== Cryptococcus neoformans hypervirulent isolate UgCl422 versus reference strain KN99α in YPD culture ==

UgCl422 is a clinical isolate of C. neoformans serotype A that kills mice faster than the reference strain KN99α after lung infection. To test whether the strains differ before infection, both were grown overnight in rich YPD broth at 30 °C and their whole-cell proteomes were compared by label-free mass spectrometry.

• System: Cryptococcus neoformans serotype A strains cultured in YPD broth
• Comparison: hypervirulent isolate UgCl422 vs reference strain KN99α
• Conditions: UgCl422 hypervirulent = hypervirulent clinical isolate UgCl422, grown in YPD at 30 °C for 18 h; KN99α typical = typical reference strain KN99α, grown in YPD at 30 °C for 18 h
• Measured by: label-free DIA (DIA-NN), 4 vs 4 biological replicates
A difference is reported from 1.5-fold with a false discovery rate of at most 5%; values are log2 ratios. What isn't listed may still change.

Of 3947 proteins tested, 78 were higher and 102 lower in “UgCl422 hypervirulent” than in “KN99α typical”.

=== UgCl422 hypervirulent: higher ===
• catalase (CNAG_05256) [J9VJW0] | +3.7, 4/4 agree
• Acetyltransferase (CNAG_02988) [J9VM79] | +3.5, 4/4 agree
• Glucose-methanol-choline oxidoreductase (CNAG_05258) [J9VS38] | +3.2, 4/4 agree
• Uncharacterized protein (CNAG_03566) [J9VYI4] | +2.9, 4/4 agree
• Phosphoglycerate mutase (CNAG_01346) [J9VQA3] | +2.5, 4/4 agree
• Small nuclear ribonucleoprotein B and B (CNAG_04840) [J9W045] | +2.4, 4/4 agree
• Deacetylase (CNAG_06291) [J9VYM3] | +2.2, 4/4 agree
• Mannose-6-phosphate isomerase (CNAG_04744) [J9W0C1] | +2.2, 4/4 agree
• Opsin 1 (CNAG_03572) [J9VVZ5] | +2.1, 4/4 agree
• Isochorismatase-like domain-containing protein (CNAG_02439) [J9VUN0] | +2.0, 4/4 agree
• Leucine carboxyl methyltransferase 1 (CNAG_03994) [J9VLN6] | +2.0, 4/4 agree
• Uncharacterized protein (CNAG_03416) [J9VY51] | +1.9, 4/4 agree
• Chlorophyll synthesis pathway protein BchC (CNAG_01558) [J9VU15] | +1.7, 4/4 agree
• Lysophospholipase (CNAG_03786) [J9VGL9] | +1.7, 4/4 agree
• protein-ribulosamine 3-kinase (CNAG_02542) [J9VPD5] | +1.7, 4/4 agree
• Aldehyde dehydrogenase (NAD ) (CNAG_01078) [J9VLE0] | +1.7, 4/4 agree
• Aromatic-L-amino-acid decarboxylase (CNAG_00966) [J9VP18] | +1.6, 4/4 agree
• Uncharacterized protein (CNAG_06800) [J9VMU0] | +1.6, 4/4 agree
• Carboxypeptidase (CNAG_02966) [J9VJW2] | +1.6, 4/4 agree
• Pyridoxamine 5'-phosphate oxidase Alr4036 family FMN-binding domain-containing protein (CNAG_04750) [J9VXY6] | +1.6, 4/4 agree
• Sarcosine oxidase (CNAG_02984) [J9VHN3] | +1.5, 4/4 agree
• AAT family amino acid transporter (CNAG_07902) [J9W019] | +1.5, 4/4 agree
• Transmembrane protein (CNAG_03511) [J9VVT9] | +1.5, 4/4 agree
• Uncharacterized protein (CNAG_05608) [J9VZZ8] | +1.4, 4/4 agree
• Non-histone chromosomal protein 6 (CNAG_06544) [J9VT78] | +1.3, 4/4 agree
• Delta(3,5)-Delta(2,4)-dienoyl-CoA isomerase (CNAG_01135) [J9VTH0] | +1.3, 4/4 agree
• SMP domain-containing protein (CNAG_03873) [J9VGU8] | +1.3, 4/4 agree
• sterol 3beta-glucosyltransferase (CNAG_02834) [J9VMM9] | +1.2, 4/4 agree
• NAD(P)-binding domain-containing protein (CNAG_00932) [J9VL37] | +1.2, 4/4 agree
• UBA/TS-N domain-containing protein (CNAG_00426) [J9VIY9] | +1.2, 4/4 agree
• Sulfatase-modifying factor enzyme domain-containing protein (CNAG_04737) [J9VSR9] | +1.2, 4/4 agree
• Large subunit acidic ribosomal protein P2 (CNAG_05762) [J9VNN9] | +1.2, 4/4 agree
• Protein YOP1 (CNAG_01031) [J9VNV6] | +1.2, 4/4 agree
• Uncharacterized protein (CNAG_01052) [J9VTP9] | +1.2, 4/4 agree
• Cupin domain-containing protein (CNAG_03082) [J9VJK7] | +1.2, 4/4 agree
• DUF6987 domain-containing protein (CNAG_00848) [J9VK61] | +1.2, 4/4 agree
• ATP-binding cassette transporter (CNAG_01575) [J9W132] | +1.1, 4/4 agree
• NAD(P)H:quinone oxidoreductase, type IV (CNAG_03936) [J9VJ61] | +1.1, 4/4 agree
• Cytoplasmic protein (CNAG_00605) [J9VM12] | +1.1, 4/4 agree
• Hydrolase (CNAG_01584) [J9VYQ7] | +1.1, 4/4 agree
• DUF1769-domain-containing protein (CNAG_07775) [J9VSG4] | +1.1, 4/4 agree
• Mitochondrial protein (CNAG_06668) [J9VNZ0] | +1.0, 4/4 agree
• Dehydrin (CNAG_06109) [J9W049] | +1.0, 4/4 agree
• CORD and CS domain-containing protein (CNAG_01553) [J9VU10] | +1.0, 4/4 agree
• Small ribosomal subunit protein mS29 (CNAG_00512) [J9VEY5] | +0.9, 4/4 agree
• Cullin 1 (CNAG_06387) [J9W365] | +0.9, 4/4 agree
• Cytochrome b-c1 complex subunit 2, mitochondrial (QCR2) [J9VPD8] | +0.9, 4/4 agree
• YTH domain-containing protein (CNAG_07941) [J9VZ10] | +0.9, 4/4 agree
• Putative cell signaling protein HAM1 (HAM1) [J9VVE7] | +0.9, 4/4 agree
• C2 domain-containing protein, variant (CNAG_00522) [T2BQC1] | +0.9, 4/4 agree
• Serine/threonine-protein phosphatase 2B catalytic subunit A1 (CNA1) [O42773] | +0.9, 4/4 agree
• Wiskott-Aldrich syndrome protein (CNAG_02029) [J9VQV5] | +0.8, 4/4 agree
• Trehalase (NTH1) [Q059G5] | +0.8, 4/4 agree
• Uncharacterized protein (CNAG_03553) [J9VQM2] | +0.8, 4/4 agree
• Uncharacterized protein (CNAG_05309) [J9VMB2] | +0.8, 4/4 agree
• Uncharacterized protein (CNAG_00093) [J9VKL1] | +0.8, 4/4 agree
• AGC/PKA protein kinase (CNAG_00396) [J9VIW8] | +0.7, 4/4 agree
• Flavoprotein oxygenase (CNAG_02996) [J9VJT8] | +0.7, 4/4 agree
• Succinyl-CoA:3-ketoacid-coenzyme A transferase (CNAG_05031) [J9VLH1] | +0.7, 4/4 agree
• 1,4-alpha-glucan-branching enzyme (GLC3) [J9VGQ7] | +0.7, 4/4 agree
• Homoserine dehydrogenase (CNAG_04776) [J9VVM7] | +0.7, 4/4 agree
• Saccharopine dehydrogenase (CNAG_06849) [J9VJI8] | +0.7, 4/4 agree
• Glutamate--cysteine ligase (CNAG_06300) [J9W303] | +0.7, 4/4 agree
• Calcium uniporter protein, mitochondrial (CNAG_00107) [J9VI06] | +0.7, 4/4 agree
• Glutathione S-transferase Gst3 (CNAG_01893) [J9VZJ8] | +0.7, 4/4 agree
• Proteophosphoglycan ppg4 (CNAG_04163) [J9VRN7] | +0.7, 4/4 agree
• Mechanosensitive ion channel protein (CNAG_01704) [J9VUJ9] | +0.7, 4/4 agree
• J domain-containing protein (CNAG_00326) [J9VLB3] | +0.7, 4/4 agree
• Large subunit ribosomal protein L5e (CNAG_02928) [J9VMD3] | +0.7, 4/4 agree
• Phosphotransferase (CNAG_05480) [J9VWU8] | +0.6, 4/4 agree

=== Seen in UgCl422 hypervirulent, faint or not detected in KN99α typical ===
• phosphopyruvate hydratase (CNAG_06868) [J9VME2] | 4/4 replicates
• DUF5519 domain-containing protein (CNAG_07312) [J9VKN7] | 4/4 replicates
• Serine carboxypeptidase (CNAG_05973) [J9VUJ4] | 4/4 replicates
• Beta-fructofuranosidase (CNAG_06924) [J9VL57] | 4/4 replicates
• Uncharacterized protein (CNAG_00127) [J9VI28] | 4/4 replicates
• Uncharacterized protein (CNAG_01857) [J9VUC8] | 4/4 replicates
• Uncharacterized protein (CNAG_06296) [J9VYM8] | 4/4 replicates
• Uncharacterized protein (CNAG_07595) [J9VWS7] | 4/4 replicates

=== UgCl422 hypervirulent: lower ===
• Sorbitol dehydrogenase (CNAG_00269) [J9VDR2] | -4.6, 2/2 agree
• Transaldolase (CNAG_04025) [J9VPB0] | -4.2, 3/3 agree
• Cell division control protein 24 (CNAG_04243) [J9VZ24] | -3.4, 2/2 agree
• Isochorismatase hydrolase (CNAG_06935) [J9VIZ3] | -3.0, 2/2 agree
• Gly-Xaa carboxypeptidase (CNAG_03960) [J9VP57] | -2.8, 3/3 agree
• Holocytochrome c-type synthase (CNAG_00022) [J9VKD1] | -2.8, 4/4 agree
• Oxo-4-hydroxy-4-carboxy-5-ureidoimidazoline decarboxylase domain-containing protein (CNAG_00639) [J9VEK3] | -2.7, 2/2 agree
• Uncharacterized protein (CNAG_01184) [J9VQU3] | -2.6, 3/3 agree
• 2-oxoadipate dioxygenase/decarboxylase (CNAG_06294) [J9W0P8] | -2.5, 4/4 agree
• U6 snRNA-associated Sm-like protein LSm3 (LSM3) [J9VF22] | -2.4, 2/2 agree
• Uncharacterized protein (CNAG_07556) [J9VI07] | -2.4, 3/3 agree
• Transcriptional regulator (CNAG_07797) [J9VR82] | -2.4, 4/4 agree
• Retinoic acid induced 16-like protein-domain-containing protein (CNAG_01134) [J9VKM1] | -2.2, 2/2 agree
• aldehyde dehydrogenase (NAD(+)) (CNAG_00735) [J9VME7] | -2.0, 4/4 agree
• Alginate lyase (CNAG_04373) [J9VWV6] | -2.0, 4/4 agree
• Uncharacterized protein (CNAG_04081) [J9VJI2] | -2.0, 3/3 agree
• RP/EB family microtubule-associated protein (CNAG_03993) [J9VH56] | -1.9, 4/4 agree
• Uncharacterized protein (CNAG_01574) [J9VYP8] | -1.9, 4/4 agree
• VOC domain-containing protein (CNAG_02043) [J9VQT8] | -1.8, 4/4 agree
• Alpha-aminoadipic semialdehyde synthase (CNAG_00247) [J9VL43] | -1.8, 4/4 agree
• Endoplasmic reticulum protein (CNAG_02473) [J9VLK3] | -1.8, 4/4 agree
• Bola-like protein (CNAG_03927) [J9VGC9] | -1.8, 4/4 agree
• Inositol-3-phosphate synthase (INO1) [J9VYL3] | -1.7, 4/4 agree
• Omega-6 fatty acid desaturase (Delta-12 desaturase) (CNAG_01150) [J9VTF7] | -1.7, 4/4 agree
• Alternative oxidase, mitochondrial (AOX1) [Q8NKE2] | -1.6, 4/4 agree
• Acid phosphatase (CNAG_02944) [J9VHR6] | -1.6, 3/3 agree
• Beta-hexosaminidase (CNAG_06659) [J9VTM7] | -1.6, 3/3 agree
• Methylsterol monooxygenase (CNAG_01737) [J9VZ79] | -1.6, 4/4 agree
• Mitochondrial import inner membrane translocase subunit Tim21 (CNAG_01569) [J9VYP4] | -1.6, 2/2 agree
• Acyl-CoA dehydrogenase (CNAG_03666) [J9VID6] | -1.6, 3/3 agree
• Ribonuclease H1 N-terminal domain-containing protein (CNAG_08025) [T2BNW0] | -1.5, 4/4 agree
• Agmatinase (CNAG_01231) [J9VT92] | -1.5, 4/4 agree
• Translation initiation factor 5 (CNAG_01709) [J9VU11] | -1.5, 4/4 agree
• YCII-related domain-containing protein (CNAG_06328) [J9VYQ5] | -1.5, 3/3 agree
• Antiphagocytic protein 1 (CNAG_06574) [J9VR25] | -1.5, 4/4 agree
• Gluconolactonase (CNAG_04753) [J9VXY3] | -1.5, 3/3 agree
• Sugar phosphate phosphatase (CNAG_06566) [J9VR17] | -1.5, 4/4 agree
• Conserved oligomeric Golgi complex subunit 6 (CNAG_05385) [J9VWF8] | -1.5, 4/4 agree
• Large ribosomal subunit protein bL27m (CNAG_00722) [J9VES9] | -1.5, 4/4 agree
• Thiol-specific antioxidant protein 3 (CNAG_06917) [J9VIY0] | -1.4, 4/4 agree
• Malonic semialdehyde reductase (CNAG_02935) [J9VH73] | -1.4, 4/4 agree
• DUF803-domain-containing protein (CNAG_03135) [J9VXC0] | -1.4, 3/3 agree
• Myosin regulatory light chain cdc4 (CNAG_00808) [J9VK28] | -1.4, 4/4 agree
• Gly-Xaa carboxypeptidase (CNAG_03420) [J9VVK0] | -1.2, 4/4 agree
• Rho GDP-dissociation inhibitor (CNAG_03316) [J9VPZ7] | -1.2, 4/4 agree
• Glycine cleavage system P protein (CNAG_01594) [J9VU52] | -1.2, 4/4 agree
• Mediator of RNA polymerase II transcription subunit 4 (MED4) [J9VWP0] | -1.2, 4/4 agree
• Signal sequence binding protein (CNAG_02223) [J9VM96] | -1.2, 4/4 agree
• Deoxyuridine 5'-triphosphate nucleotidohydrolase (CNAG_06141) [J9VV69] | -1.2, 4/4 agree
• 37S ribosomal protein mrp10, mitochondrial (CNAG_00538) [J9VLU4] | -1.2, 3/3 agree
• 2,4-dienoyl-CoA reductase (CNAG_04228) [J9VZ14] | -1.1, 4/4 agree
• Uncharacterized protein (CNAG_03558) [J9VQM6] | -1.1, 4/4 agree
• Ubiquinone biosynthesis O-methyltransferase, mitochondrial (COQ3) [J9VN99] | -1.1, 4/4 agree
• hydroxyacid-oxoacid transhydrogenase (CNAG_07316) [J9VDH1] | -1.1, 4/4 agree
• Aminomethyltransferase (CNAG_02818) [J9VQB8] | -1.1, 4/4 agree
• 40S ribosomal protein S4 (CNAG_00640) [J9VF99] | -1.0, 4/4 agree
• Arylformamidase (CNAG_05532) [J9VXI4] | -1.0, 4/4 agree
• Peptidyl-prolyl cis-trans isomerase (CNAG_03486) [J9VTG3] | -1.0, 4/4 agree
• AMP-binding protein (CNAG_06433) [J9VYY9] | -1.0, 4/4 agree
• Alpha-1,4 glucan phosphorylase (CNAG_06666) [J9VRE2] | -1.0, 4/4 agree
• Mitochondrial protein (CNAG_04757) [J9W0B4] | -1.0, 4/4 agree
• Succinate--CoA ligase (CNAG_03375) [J9VY09] | -1.0, 4/4 agree
• alanine transaminase (CNAG_03436) [T2BPC4] | -1.0, 4/4 agree
• Regucalcin (CNAG_05379) [J9VZC5] | -0.9, 4/4 agree
• Exosome complex component RRP41 (CNAG_07416) [J9VQ33] | -0.9, 4/4 agree
• Allantoicase (CNAG_01108) [J9VLB6] | -0.9, 4/4 agree
• Aconitate hydratase, mitochondrial (CNAG_01137) [J9VL89] | -0.9, 4/4 agree
• 3-hydroxyanthranilate 3,4-dioxygenase (BNA1) [J9VPG1] | -0.9, 4/4 agree
• Malic enzyme (CNAG_06638) [J9VNX0] | -0.8, 4/4 agree
• ubiquitinyl hydrolase 1 (CNAG_07333) [J9VIB4] | -0.8, 4/4 agree
• Fumarate reductase (CNAG_07862) [J9VYC0] | -0.8, 4/4 agree
• Succinate--CoA ligase (CNAG_00747) [J9VEX3] | -0.8, 4/4 agree
• DNA replication licensing factor MCM2 (CNAG_03341) [J9VT26] | -0.8, 4/4 agree
• Gamma-glutamyltransferase (CNAG_03128) [J9VQ18] | -0.8, 4/4 agree
• Aldehyde dehydrogenase (NAD ) (CNAG_05113) [J9VJJ3] | -0.8, 4/4 agree
• Carbamoyl phosphate synthase arginine-specific small chain (CNAG_00976) [J9VP08] | -0.8, 4/4 agree
• Enoyl-CoA hydratase (CNAG_04531) [J9VZQ9] | -0.7, 4/4 agree
• Amino oxidase (CNAG_01627) [J9VTQ9] | -0.7, 4/4 agree
• U3 small nucleolar RNA-associated protein 4 (CNAG_06005) [J9VVE8] | -0.7, 4/4 agree
• Glucose-6-phosphate isomerase (CNAG_03916) [J9VJ43] | -0.7, 4/4 agree
• Stress-response A/B barrel domain-containing protein (CNAG_01822) [J9VUU3] | -0.7, 4/4 agree

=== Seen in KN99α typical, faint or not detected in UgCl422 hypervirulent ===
• W2 domain-containing protein (CNAG_01270) [J9VK83] | 4/4 replicates
• NmrA-like domain-containing protein (CNAG_04934) [J9VR54] | 4/4 replicates
• methylcrotonoyl-CoA carboxylase (CNAG_01671) [J9W1D9] | 4/4 replicates
• Glucose 1-dehydrogenase (CNAG_04097) [J9VGS8] | 4/4 replicates
• Zn(2)-C6 fungal-type domain-containing protein (CNAG_00332) [J9VGL0] | 4/4 replicates
• Protein CPL1-like domain-containing protein (CNAG_03454) [J9VVN7] | 4/4 replicates
• Protein NRD1 (CNAG_01308) [J9VQD6] | 4/4 replicates
• Phytanoyl-CoA dioxygenase (CNAG_04229) [J9VU96] | 4/4 replicates
• Uncharacterized protein (CNAG_01186) [J9VKG9] | 4/4 replicates
• MPN domain-containing protein (CNAG_03380) [J9VY15] | 4/4 replicates
• YCII-related domain-containing protein (CNAG_00838) [J9VK52] | 4/4 replicates
• AB hydrolase-1 domain-containing protein (CNAG_07349) [J9VDT1] | 4/4 replicates
• Mesaconyl-C4 CoA hydratase (CNAG_06760) [J9VMX6] | 4/4 replicates
• Sulfhydryl oxidase (CNAG_02433) [J9VPT5] | 4/4 replicates
• Carboxylic ester hydrolase (CNAG_04869) [J9VSA9] | 4/4 replicates
• Cytoplasmic protein (CNAG_05657) [J9VXU1] | 4/4 replicates
• Cation diffusion facilitator (CNAG_06317) [J9W316] | 4/4 replicates
• Cytochrome c oxidase assembly protein COX16, mitochondrial (CNAG_04529) [J9VSJ9] | 4/4 replicates
• Arylsulfatase (CNAG_01498) [J9VYH6] | 4/4 replicates
• Mediator of RNA polymerase II transcription subunit 13 (CNAG_03121) [J9VSF9] | 4/4 replicates
• Amidohydrolase (CNAG_06601) [J9VR85] | 4/4 replicates

The hypervirulent isolate carries about thirteen-fold more catalase and about nine-fold more of a glucose-methanol-choline oxidoreductase than KN99α. Sorbitol dehydrogenase and a transaldolase are about twenty-fold lower. The strains differ throughout their genomes, and identifications rely on the H99 reference sequence, so proteins seen only in KN99α may partly reflect sequence variants in the clinical isolate that escape detection.